## At3g18240, Small ribosomal subunit protein mS35 mitochondrial conserved domain-containing protein, Arabidopsis thaliana

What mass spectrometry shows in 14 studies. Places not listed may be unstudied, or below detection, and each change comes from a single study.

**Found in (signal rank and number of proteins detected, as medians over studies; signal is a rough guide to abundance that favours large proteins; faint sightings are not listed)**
* whole plant	#2000 of 8500 (2 studies, 1000 to 3000)
* mature pollen	#1500 of 3700 (1 study)
* root	#2900 of 6600 (3 studies, 450 to 3400)
* leaf	#3000 of 4300 (1 study)
* seed	#4900 of 7800 (1 study)

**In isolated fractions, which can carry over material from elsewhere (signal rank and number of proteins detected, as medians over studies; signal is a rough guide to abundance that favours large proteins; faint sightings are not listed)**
* cultured cells, clathrin-coated vesicles	#620 of 3400 (1 study)
* cell suspension culture, soluble fraction	#1700 of 6000 (1 study)

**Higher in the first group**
* ciaf1-1 mutant vs wild type Col-0 [leaves of mature rosette of Arabidopsis thaliana]: 1.4-fold (n=2)
* 72 h white light vs 0 h (etiolated) [whole seedlings of Arabidopsis thaliana Col-0 grown 3 days in the dark]: 2-fold (n=3)
* 96 h white light vs 0 h (etiolated) [whole seedlings of Arabidopsis thaliana Col-0 grown 3 days in the dark]: 2.1-fold (n=3)

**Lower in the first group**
* Cvi-0 vs Col-0, imbibed seeds, polysomal fraction [seeds of Arabidopsis thaliana accession Cvi-0 vs seeds of Arabidopsis thaliana accession Col-0]: 2.4-fold (n=3)

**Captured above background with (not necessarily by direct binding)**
* mtIF3-HA pull-down vs wild-type control pull-down [anti-HA pull-downs from mitochondria purified from Arabidopsis thaliana]: 15-fold (n=2)